**Cytosolic carboxypeptidase 1 (Agtpbp1), Rattus norvegicus**

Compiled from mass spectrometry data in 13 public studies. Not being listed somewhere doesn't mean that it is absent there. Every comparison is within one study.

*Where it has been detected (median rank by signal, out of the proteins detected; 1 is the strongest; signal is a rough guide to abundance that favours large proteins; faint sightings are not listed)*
- frontal cortex | rank 1800 of 6700 (1 study)
- cortical neurons | rank 2100 of 4700 (1 study)
- hippocampus | rank 3100 of 8000 (3 studies, 2700 to 3300)
- medial prefrontal cortex | rank 2500 of 4500 (1 study)
- spinal cord | rank 3400 of 7100 (1 study)
- heart | rank 3300 of 6500 (2 studies, 3100 to 3400)
- left ventricle | rank 3300 of 5400 (1 study)
- right ventricle | rank 3400 of 5300 (1 study)
- neurointermediate lobe of pituitary | rank 4300 of 7400 (2 studies, 3600 to 4900)
- INS-1E cells | rank 6000 of 10000 (1 study)

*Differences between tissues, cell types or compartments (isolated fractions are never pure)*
- Rattus norvegicus INS-1E cells; cytoplasm vs total lysate: 1.8-fold higher (n=3)
- heart tissue of rats; left atrium vs left ventricle: 3-fold lower (n=3)
- heart tissue of rats; right atrium vs right ventricle: 1.9-fold lower (n=3)